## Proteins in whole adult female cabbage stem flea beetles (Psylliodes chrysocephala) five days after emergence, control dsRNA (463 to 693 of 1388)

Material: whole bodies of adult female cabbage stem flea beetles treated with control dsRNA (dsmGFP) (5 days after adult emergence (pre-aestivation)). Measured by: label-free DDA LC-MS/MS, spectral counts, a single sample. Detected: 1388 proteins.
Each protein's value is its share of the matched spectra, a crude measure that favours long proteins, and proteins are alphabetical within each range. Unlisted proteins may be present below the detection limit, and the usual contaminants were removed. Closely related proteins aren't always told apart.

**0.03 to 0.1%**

| Gene name | Protein id | Name |
| --- | --- | --- |
| cox2 | A0A3G1GS59 | Cytochrome c oxidase subunit 2 |
| ids2 | A0A140AZ57 | Isopentenyl diphosphate synthase |
| PSYICH_LOCUS10029 | A0A9P0GHV1 | Actin-interacting protein 1 |
| PSYICH_LOCUS10087 | A0A9P0GHP2 | Uncharacterized protein |
| PSYICH_LOCUS10103 | A0A9P0D495 | Beta-galactosidase |
| PSYICH_LOCUS10126 | A0A9P0D3E2 | Selenide, water dikinase |
| PSYICH_LOCUS10249 | A0A9P0CXM5 | Lipocalin/cytosolic fatty-acid binding domain-containing protein |
| PSYICH_LOCUS10398 | A0A9P0CZF2 | KOW domain-containing protein |
| PSYICH_LOCUS10420 | A0A9P0D0U0 | Cytochrome b5-related protein |
| PSYICH_LOCUS10428 | A0A9P0GGQ0 | Short-chain specific acyl-CoA dehydrogenase, mitochondrial |
| PSYICH_LOCUS10481 | A0A9P0D4T7 | Acid phosphatase |
| PSYICH_LOCUS10545 | A0A9P0GBZ3 | C-type lectin domain-containing protein |
| PSYICH_LOCUS10557 | A0A9P0D1B3 | Uncharacterized protein |
| PSYICH_LOCUS10605 | A0A9P0GHI3 | PCI domain-containing protein |
| PSYICH_LOCUS10734 | A0A9P0GHM9 | Carboxylic ester hydrolase |
| PSYICH_LOCUS10768 | A0A9P0D1Q9 | NADP-dependent oxidoreductase domain-containing protein |
| PSYICH_LOCUS10804 | A0A9P0CYP2 | Retinol dehydrogenase 11 |
| PSYICH_LOCUS10810 | A0A9P0CXA2 | Elongation factor 1-alpha |
| PSYICH_LOCUS10827 | A0A9P0D264 | 40S ribosomal protein S7 |
| PSYICH_LOCUS10856 | A0A9P0GD05 | LIM zinc-binding domain-containing protein |
| PSYICH_LOCUS10990 | A0A9P0D205 | Cystathionine beta-synthase |
| PSYICH_LOCUS11019 | A0A9P0CYN2 | DUF8206 domain-containing protein |
| PSYICH_LOCUS11104 | A0A9P0D7I7 | 5-oxoprolinase |
| PSYICH_LOCUS11145 | A0A9P0D2L6 | Dynamin |
| PSYICH_LOCUS11218 | A0A9P0CZE0 | Protein takeout-like |
| PSYICH_LOCUS11237 | A0A9P0D1L1 | type I protein arginine methyltransferase |
| PSYICH_LOCUS11427 | A0A9P0CZ93 | aralkylamine N-acetyltransferase |
| PSYICH_LOCUS1167 | A0A9P0CI22 | 26S proteasome regulatory subunit 7 |
| PSYICH_LOCUS11688 | A0A9P0GCQ7 | K Homology domain-containing protein |
| PSYICH_LOCUS11737 | A0A9P0CX17 | chitinase |
| PSYICH_LOCUS11861 | A0A9P0D272 | 40S ribosomal protein S15a |
| PSYICH_LOCUS11870 | A0A9P0D6B0 | GCS light chain |
| PSYICH_LOCUS11877 | A0A9P0D638 | (S)-3-amino-2-methylpropionate transaminase |
| PSYICH_LOCUS11927 | A0A9P0CZL9 | LIM zinc-binding domain-containing protein |
| PSYICH_LOCUS120 | A0A9P0G3Q3 | Large ribosomal subunit protein eL30 |
| PSYICH_LOCUS12063 | A0A9P0D776 | Kinesin-like protein |
| PSYICH_LOCUS12072 | A0A9P0D243 | Dolichyl-diphosphooligosaccharide--protein glycosyltransferase 48 kDa subunit |
| PSYICH_LOCUS12124 | A0A9P0CYR0 | Serine/threonine-protein phosphatase |
| PSYICH_LOCUS12196 | A0A9P0CZZ8 | EGF-like domain-containing protein |
| PSYICH_LOCUS12260 | A0A9P0GKL5 | Uncharacterized protein |
| PSYICH_LOCUS12375 | A0A9P0GGH0 | NIF3-like protein 1 |
| PSYICH_LOCUS12504 | A0A9P0D8A2 | Amine oxidase domain-containing protein |
| PSYICH_LOCUS12608 | A0A9P0GDG0 | Zasp-like motif domain-containing protein |
| PSYICH_LOCUS12704 | A0A9P0GIJ6 | Alpha-amylase |
| PSYICH_LOCUS12745 | A0A9P0D8P0 | Probable arginine--tRNA ligase, cytoplasmic |
| PSYICH_LOCUS12830 | A0A9P0D5U3 | Proteasome-associated protein ECM29 homolog |
| PSYICH_LOCUS12909 | A0A9P0D0K9 | Dihydropyrimidine dehydrogenase |
| PSYICH_LOCUS12920 | A0A9P0GIT6 | V-type proton ATPase subunit a |
| PSYICH_LOCUS13009 | A0A9P0GIU0 | Alcohol dehydrogenase |
| PSYICH_LOCUS13090 | A0A9P0D6M5 | Cyclic nucleotide-binding domain-containing protein |
| PSYICH_LOCUS13095 | A0A9P0D6I9 | rRNA 2'-O-methyltransferase fibrillarin |
| PSYICH_LOCUS13131 | A0A9P0D821 | phenylalanine--tRNA ligase |
| PSYICH_LOCUS13181 | A0A9P0D1L7 | peptidylprolyl isomerase |
| PSYICH_LOCUS13217 | A0A9P0D2A9 | C-type lectin domain-containing protein |
| PSYICH_LOCUS13321 | A0A9P0DC31 | Cytochrome P450 |
| PSYICH_LOCUS13323 | A0A9P0GJP3 | Adenosine kinase |
| PSYICH_LOCUS13341 | A0A9P0GLL9 | Plectin/eS10 N-terminal domain-containing protein |
| PSYICH_LOCUS13483 | A0A9P0D2T8 | Luciferin 4-monooxygenase |
| PSYICH_LOCUS13587 | A0A9P0D3I1 | Ryanodine receptor |
| PSYICH_LOCUS13605 | A0A9P0D647 | Large ribosomal subunit protein eL14 |
| PSYICH_LOCUS13619 | A0A9P0GH26 | Small ribosomal subunit protein uS12 |
| PSYICH_LOCUS14001 | A0A9P0GMG5 | Reticulon-like protein |
| PSYICH_LOCUS14010 | A0A9P0GHQ2 | Glycine cleavage system P protein |
| PSYICH_LOCUS14015 | A0A9P0DCN2 | EF-hand domain-containing protein |
| PSYICH_LOCUS14177 | A0A9P0D4Z3 | Ras-related protein Rab-2A |
| PSYICH_LOCUS14225 | A0A9P0GFN1 | D-beta-hydroxybutyrate dehydrogenase, mitochondrial |
| PSYICH_LOCUS1437 | A0A9P0G6J9 | ATP synthase-coupling factor 6, mitochondrial |
| PSYICH_LOCUS14378 | A0A9P0D8W1 | Fatty acyl-CoA reductase |
| PSYICH_LOCUS14576 | A0A9P0GLD4 | Peptidase S1 domain-containing protein |
| PSYICH_LOCUS14607 | A0A9P0D3U9 | Heat shock protein 75 kDa, mitochondrial |
| PSYICH_LOCUS14727 | A0A9P0D7V1 | Fatty acyl-CoA reductase |
| PSYICH_LOCUS14820 | A0A9P0GHY1 | ATP-binding cassette sub-family F member 2 |
| PSYICH_LOCUS1490 | A0A9P0G3D4 | Uncharacterized protein |
| PSYICH_LOCUS14912 | A0A9P0D548 | Pre-mRNA-processing factor 39 |
| PSYICH_LOCUS14938 | A0A9P0D5L2 | ADP-ribosylation factor |
| PSYICH_LOCUS15065 | A0A9P0D719 | Yellow-c |
| PSYICH_LOCUS1507 | A0A9P0CHL8 | Ketimine reductase mu-crystallin |
| PSYICH_LOCUS15095 | A0A9P0GNR4 | ACB domain-containing protein |
| PSYICH_LOCUS15155 | A0A9P0DEX2 | Small ribosomal subunit protein uS17 |
| PSYICH_LOCUS15204 | A0A9P0DAR6 | Glyoxylate reductase/hydroxypyruvate reductase |
| PSYICH_LOCUS15311 | A0A9P0DAB7 | 4Fe-4S ferredoxin-type domain-containing protein |
| PSYICH_LOCUS1538 | A0A9P0G8L5 | GTP-binding nuclear protein |
| PSYICH_LOCUS15624 | A0A9P0DER5 | palmitoyl-protein hydrolase |
| PSYICH_LOCUS1596 | A0A9P0CGE6 | Annexin |
| PSYICH_LOCUS1604 | A0A9P0CKZ0 | serine--tRNA ligase |
| PSYICH_LOCUS1606 | A0A9P0CHV9 | Large ribosomal subunit protein uL23 N-terminal domain-containing protein |
| PSYICH_LOCUS1639 | A0A9P0CLT3 | Uncharacterized protein |
| PSYICH_LOCUS1666 | A0A9P0G8A0 | glutathione transferase |
| PSYICH_LOCUS1792 | A0A9P0CLN2 | endo-polygalacturonase |
| PSYICH_LOCUS18 | A0A9P0CEG6 | Chitin-binding type-2 domain-containing protein |
| PSYICH_LOCUS182 | A0A9P0CFJ9 | N-acetylneuraminate lyase |
| PSYICH_LOCUS1851 | A0A9P0CJ05 | 60S ribosomal protein L3 |
| PSYICH_LOCUS2028 | A0A9P0CAR4 | Mitochondrial 2-oxoglutarate/malate carrier protein |
| PSYICH_LOCUS2120 | A0A9P0CIA8 | Carboxylic ester hydrolase |
| PSYICH_LOCUS2166 | A0A9P0CKA0 | Purine nucleoside phosphorylase |
| PSYICH_LOCUS2195 | A0A9P0CJZ5 | Lethal giant larvae homologue 2 domain-containing protein |
| PSYICH_LOCUS2266 | A0A9P0CE44 | SHSP domain-containing protein |
| PSYICH_LOCUS2289 | A0A9P0CHN1 | CDGSH iron-sulfur domain-containing protein 2 homologue |
| PSYICH_LOCUS2290 | A0A9P0CNA3 | Ras-like GTP-binding protein Rho1 |
| PSYICH_LOCUS2360 | A0A9P0CJN7 | NADP-dependent oxidoreductase domain-containing protein |
| PSYICH_LOCUS2367 | A0A9P0G9H9 | Uncharacterized protein |
| PSYICH_LOCUS2376 | A0A9P0CMV6 | Glutathione peroxidase |
| PSYICH_LOCUS253 | A0A9P0G437 | cystathionine beta-synthase |
| PSYICH_LOCUS2535 | A0A9P0G5T0 | Nicotinate phosphoribosyltransferase |
| PSYICH_LOCUS257 | A0A9P0G7I8 | Constitutive coactivator of PPAR-gamma-like protein 1 homolog |
| PSYICH_LOCUS2576 | A0A9P0G625 | NADP-dependent oxidoreductase domain-containing protein |
| PSYICH_LOCUS2577 | A0A9P0CMW5 | V-type proton ATPase subunit G |
| PSYICH_LOCUS259 | A0A9P0CBI6 | Tumor protein D54 |
| PSYICH_LOCUS2636 | A0A9P0CF50 | Ferritin |
| PSYICH_LOCUS2700 | A0A9P0CN84 | Xanthine dehydrogenase |
| PSYICH_LOCUS2717 | A0A9P0CF01 | Uncharacterized protein |
| PSYICH_LOCUS2722 | A0A9P0CD34 | Cytochrome P450 |
| PSYICH_LOCUS2751 | A0A9P0G968 | NADP-dependent oxidoreductase domain-containing protein |
| PSYICH_LOCUS2887 | A0A9P0G8D1 | Uncharacterized protein |
| PSYICH_LOCUS2914 | A0A9P0G636 | Class II aldolase/adducin N-terminal domain-containing protein |
| PSYICH_LOCUS2945 | A0A9P0G9B7 | Phosphoenolpyruvate carboxykinase |
| PSYICH_LOCUS2991 | A0A9P0G8Q8 | phenylalanine 4-monooxygenase |
| PSYICH_LOCUS3002 | A0A9P0CHP1 | 40S ribosomal protein S14 |
| PSYICH_LOCUS3069 | A0A9P0GA44 | AAA+ ATPase domain-containing protein |
| PSYICH_LOCUS3173 | A0A9P0G8V8 | Uncharacterized protein |
| PSYICH_LOCUS3180 | A0A9P0CI17 | Coatomer subunit beta |
| PSYICH_LOCUS3220 | A0A9P0G9V1 | Uncharacterized protein |
| PSYICH_LOCUS3284 | A0A9P0G6P7 | 26S proteasome non-ATPase regulatory subunit 8 |
| PSYICH_LOCUS3320 | A0A9P0CQA7 | ATP synthase F(1) complex subunit delta, mitochondrial |
| PSYICH_LOCUS3328 | A0A9P0CKQ2 | 60S ribosomal protein L32 |
| PSYICH_LOCUS3426 | A0A9P0G9R7 | Uncharacterized protein |
| PSYICH_LOCUS3508 | A0A9P0CEJ0 | Glutathione S-transferase |
| PSYICH_LOCUS353 | A0A9P0CC40 | Clu domain-containing protein |
| PSYICH_LOCUS36 | A0A9P0CG54 | Glyoxylate reductase/hydroxypyruvate reductase |
| PSYICH_LOCUS365 | A0A9P0CFZ8 | Fatty acyl-CoA reductase |
| PSYICH_LOCUS366 | A0A9P0G6K5 | Uncharacterized protein |
| PSYICH_LOCUS367 | A0A9P0CI58 | Phenylalanine--tRNA ligase beta subunit |
| PSYICH_LOCUS3778 | A0A9P0G975 | 4-alpha-glucanotransferase |
| PSYICH_LOCUS396 | A0A9P0G7F9 | CHK kinase-like domain-containing protein |
| PSYICH_LOCUS4045 | A0A9P0CL60 | Proteasome subunit beta |
| PSYICH_LOCUS4076 | A0A9P0CQJ3 | Firefly luciferase |
| PSYICH_LOCUS4079 | A0A9P0CN99 | RuvB-like helicase |
| PSYICH_LOCUS4137 | A0A9P0CP16 | Calcium/calmodulin-dependent protein kinase type 1 |
| PSYICH_LOCUS4187 | A0A9P0CGW5 | Glycogenin |
| PSYICH_LOCUS4319 | A0A9P0GB91 | Uncharacterized protein |
| PSYICH_LOCUS4420 | A0A9P0GA81 | Ubiquilin-like protein |
| PSYICH_LOCUS4479 | A0A9P0CPK9 | Protein disulfide-isomerase A6 homolog |
| PSYICH_LOCUS4585 | A0A9P0GB69 | Congested-like trachea protein |
| PSYICH_LOCUS4601 | A0A9P0CS25 | Laminin subunit beta-1 |
| PSYICH_LOCUS4608 | A0A9P0G9U7 | Uncharacterized protein |
| PSYICH_LOCUS4756 | A0A9P0CRV4 | Citrate transport protein |
| PSYICH_LOCUS4762 | A0A9P0CQA4 | Protein sly1 homolog |
| PSYICH_LOCUS4808 | A0A9P0CNX5 | Aminomethyltransferase |
| PSYICH_LOCUS486 | A0A9P0G7T2 | Cytochrome c oxidase subunit |
| PSYICH_LOCUS4886 | A0A9P0CIA7 | Trans-1,2-dihydrobenzene-1,2-diol dehydrogenase |
| PSYICH_LOCUS4992 | A0A9P0CRE3 | Lysosomal Pro-X carboxypeptidase |
| PSYICH_LOCUS5008 | A0A9P0GBX3 | Eukaryotic translation initiation factor 3 subunit F |
| PSYICH_LOCUS5035 | A0A9P0CPW0 | Cytochrome P450 |
| PSYICH_LOCUS5071 | A0A9P0CP93 | Uncharacterized protein |
| PSYICH_LOCUS5086 | A0A9P0CQY9 | Uncharacterized protein |
| PSYICH_LOCUS5181 | A0A9P0CQ41 | STI1 domain-containing protein |
| PSYICH_LOCUS5206 | A0A9P0GC22 | Large ribosomal subunit protein uL1 |
| PSYICH_LOCUS5316 | A0A9P0CQP4 | NAD(P) transhydrogenase, mitochondrial |
| PSYICH_LOCUS5558 | A0A9P0CUG8 | SHSP domain-containing protein |
| PSYICH_LOCUS557 | A0A9P0G7B4 | Eukaryotic translation initiation factor 2 subunit 1 |
| PSYICH_LOCUS5570 | A0A9P0CT77 | Pulmonary surfactant-associated protein B |
| PSYICH_LOCUS5678 | A0A9P0CSV0 | CS domain-containing protein |
| PSYICH_LOCUS5779 | A0A9P0GBF7 | Dynamin-like GTPase OPA1, mitochondrial |
| PSYICH_LOCUS5830 | A0A9P0G9P1 | Regucalcin |
| PSYICH_LOCUS5998 | A0A9P0CMT3 | Large ribosomal subunit protein uL15 |
| PSYICH_LOCUS6091 | A0A9P0CS20 | RRM domain-containing protein |
| PSYICH_LOCUS6147 | A0A9P0CL57 | ATP synthase subunit d, mitochondrial |
| PSYICH_LOCUS6162 | A0A9P0CSQ7 | Alanine--glyoxylate aminotransferase 2, mitochondrial |
| PSYICH_LOCUS6308 | A0A9P0CRQ9 | NADH dehydrogenase [ubiquinone] 1 alpha subcomplex subunit 10, mitochondrial |
| PSYICH_LOCUS643 | A0A9P0G3W6 | Signal recognition particle 54 kDa protein |
| PSYICH_LOCUS6471 | A0A9P0CVB8 | Ribosomal protein S19 |
| PSYICH_LOCUS6507 | A0A9P0CT59 | C-CAP/cofactor C-like domain-containing protein |
| PSYICH_LOCUS6523 | A0A9P0CSW1 | Methanethiol oxidase |
| PSYICH_LOCUS6603 | A0A9P0CSI2 | Isopropylmalate dehydrogenase-like domain-containing protein |
| PSYICH_LOCUS6623 | A0A9P0GEJ5 | Large ribosomal subunit protein uL30 |
| PSYICH_LOCUS6663 | A0A9P0CMT1 | Eukaryotic translation initiation factor 3 subunit D |
| PSYICH_LOCUS6789 | A0A9P0GE06 | Calponin-homology (CH) domain-containing protein |
| PSYICH_LOCUS6878 | A0A9P0GDS9 | Peptidase M24 domain-containing protein |
| PSYICH_LOCUS6988 | A0A9P0GDR8 | 3-hydroxyisobutyrate dehydrogenase |
| PSYICH_LOCUS7004 | A0A9P0CTA7 | Regucalcin |
| PSYICH_LOCUS7031 | A0A9P0CTB0 | AAA+ ATPase domain-containing protein |
| PSYICH_LOCUS7055 | A0A9P0G897 | NTF2 domain-containing protein |
| PSYICH_LOCUS7203 | A0A9P0CVX5 | Methanethiol oxidase |
| PSYICH_LOCUS7228 | A0A9P0CVH3 | C-type lectin domain-containing protein |
| PSYICH_LOCUS7315 | A0A9P0CT82 | UDP-glucuronosyltransferase |
| PSYICH_LOCUS7398 | A0A9P0CWC8 | Small ribosomal subunit protein uS15 |
| PSYICH_LOCUS7445 | A0A9P0G812 | Amidophosphoribosyltransferase |
| PSYICH_LOCUS7522 | A0A9P0CMN1 | Farnesol dehydrogenase-like |
| PSYICH_LOCUS7650 | A0A9P0GBH5 | Delta(3,5)-Delta(2,4)-dienoyl-CoA isomerase, mitochondrial |
| PSYICH_LOCUS7776 | A0A9P0GC46 | HMG box domain-containing protein |
| PSYICH_LOCUS7848 | A0A9P0CLJ0 | MOSC domain-containing protein |
| PSYICH_LOCUS792 | A0A9P0CFX6 | Myosin-IB |
| PSYICH_LOCUS7921 | A0A9P0CZQ6 | Signal recognition particle subunit SRP68 |
| PSYICH_LOCUS7939 | A0A9P0G9G2 | Peptidase C1A papain C-terminal domain-containing protein |
| PSYICH_LOCUS7967 | A0A9P0CZ38 | GST N-terminal domain-containing protein |
| PSYICH_LOCUS7990 | A0A9P0CRZ9 | Complement component 1 Q subcomponent-binding protein, mitochondrial |
| PSYICH_LOCUS8053 | A0A9P0CQA8 | H15 domain-containing protein |
| PSYICH_LOCUS8215 | A0A9P0CWU3 | Armadillo repeat-containing protein 6 |
| PSYICH_LOCUS8254 | A0A9P0CWT3 | Protein transport protein SEC23 |
| PSYICH_LOCUS8312 | A0A9P0CSY9 | Uncharacterized protein |
| PSYICH_LOCUS8368 | A0A9P0GCL9 | Proteasome subunit beta type |
| PSYICH_LOCUS8373 | A0A9P0GEQ4 | NADP-dependent oxidoreductase domain-containing protein |
| PSYICH_LOCUS844 | A0A9P0G782 | Proteasome activator complex subunit 3 |
| PSYICH_LOCUS863 | A0A9P0CBJ6 | Peptide-methionine (R)-S-oxide reductase |
| PSYICH_LOCUS8688 | A0A9P0CQY3 | Carboxylic ester hydrolase |
| PSYICH_LOCUS8690 | A0A9P0CUJ5 | Cyclic GMP-AMP synthase-like |
| PSYICH_LOCUS8696 | A0A9P0GFC2 | Lipase domain-containing protein |
| PSYICH_LOCUS8718 | A0A9P0D161 | Proteasome activator complex subunit 4 |
| PSYICH_LOCUS8755 | A0A9P0CYU9 | Peptidase M16C associated domain-containing protein |
| PSYICH_LOCUS8785 | A0A9P0CS34 | Eukaryotic translation initiation factor 3 subunit B |
| PSYICH_LOCUS886 | A0A9P0G787 | DRBM domain-containing protein |
| PSYICH_LOCUS8948 | A0A9P0CTI3 | C-type lectin domain-containing protein |
| PSYICH_LOCUS9117 | A0A9P0CX21 | Uncharacterized protein |
| PSYICH_LOCUS9129 | A0A9P0CYY3 | Proteasome subunit alpha type |
| PSYICH_LOCUS9137 | A0A9P0CU02 | Histone H2A |
| PSYICH_LOCUS916 | A0A9P0G5B7 | Dolichyl-diphosphooligosaccharide--protein glycosyltransferase subunit 1 |
| PSYICH_LOCUS9323 | A0A9P0D2E0 | Dopa decarboxylase |
| PSYICH_LOCUS9438 | A0A9P0GGM8 | Uncharacterized protein |
| PSYICH_LOCUS9461 | A0A9P0GGL5 | Large ribosomal subunit protein uL13 |
| PSYICH_LOCUS9488 | A0A9P0GG05 | Ig-like domain-containing protein |
| PSYICH_LOCUS9502 | A0A9P0GG31 | Fumarylacetoacetase |
| PSYICH_LOCUS9571 | A0A9P0GEC2 | Beta-ureidopropionase |
| PSYICH_LOCUS9593 | A0A9P0GCZ5 | Citrate synthase |
| PSYICH_LOCUS9607 | A0A9P0GB65 | Eukaryotic translation initiation factor 3 subunit H |
| PSYICH_LOCUS9637 | A0A9P0CYL7 | NADP-dependent oxidoreductase domain-containing protein |
| PSYICH_LOCUS9726 | A0A9P0D2Z0 | Tr-type G domain-containing protein |
| PSYICH_LOCUS9731 | A0A9P0GBG8 | Endophilin-A |
| PSYICH_LOCUS9746 | A0A9P0GHB2 | Eukaryotic translation initiation factor 5A |
| PSYICH_LOCUS9793 | A0A9P0GDV8 | Uncharacterized protein |
| PSYICH_LOCUS9809 | A0A9P0D5C6 | 60S ribosomal protein L6 |
| PSYICH_LOCUS9995 | A0A9P0GE21 | Importin N-terminal domain-containing protein |